Actin-related protein 2/3 complex subunit 1A-A (arpc1a-a) in Xenopus laevis

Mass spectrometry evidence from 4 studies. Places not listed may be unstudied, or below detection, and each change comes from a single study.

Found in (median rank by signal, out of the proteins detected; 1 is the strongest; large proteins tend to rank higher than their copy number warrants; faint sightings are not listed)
- oocytes — no. 1100 of 5100 (1 study)

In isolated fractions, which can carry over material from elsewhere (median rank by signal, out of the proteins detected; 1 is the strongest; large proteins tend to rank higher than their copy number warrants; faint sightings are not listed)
- egg extract, chromatin — no. 120 of 760 (2 studies, 88 to 160)

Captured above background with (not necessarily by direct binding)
- Nrp1 pull-down vs IgG control pull-down [anti-IgG, anti-DCC and anti-Nrp1 immunoprecipitates from brains of Xenopus laevis embryos]: quantified only in Nrp1 IP (n=2)